# SDH2-2 Succinate dehydrogenase [ubiquinone] iron-sulfur subunit 2, mitochondrial, Arabidopsis thaliana [Q8LB02]

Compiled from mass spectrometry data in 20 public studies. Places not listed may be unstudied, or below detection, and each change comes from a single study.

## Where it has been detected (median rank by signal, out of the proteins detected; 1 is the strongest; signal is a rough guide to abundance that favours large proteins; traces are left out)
* cell suspension culture — #540 of 4800 (1 study)
* mature pollen — #480 of 3700 (1 study)
* seedling — #1700 of 4500 (8 studies, middle half 1400 to 2200)
* whole plant — #1900 of 4800 (4 studies, 1000 to 2400)
* root — #2800 of 7100 (4 studies, 2600 to 4000)
* dry seed — #1900 of 2800 (1 study)

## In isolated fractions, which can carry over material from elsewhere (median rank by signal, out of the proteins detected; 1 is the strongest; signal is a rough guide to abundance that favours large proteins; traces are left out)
* hypocotyl, cytosol — #560 of 2900 (1 study)

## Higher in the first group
* leaves of 28-day-old Arabidopsis thaliana plants; pNHP2 line vs wild type: 1.6× (n=3)
* whole Arabidopsis thaliana plants; var1-1 mutant vs wild type, under cold stress at 12 °C: 1.8× (n=3)
* Arabidopsis thaliana plants; carbon starvation vs control with carbon, in atg5 knockout: 1.6× (n=4)
* Arabidopsis thaliana plants; carbon starvation vs control with carbon, in atg7 knockout: 2× (n=4)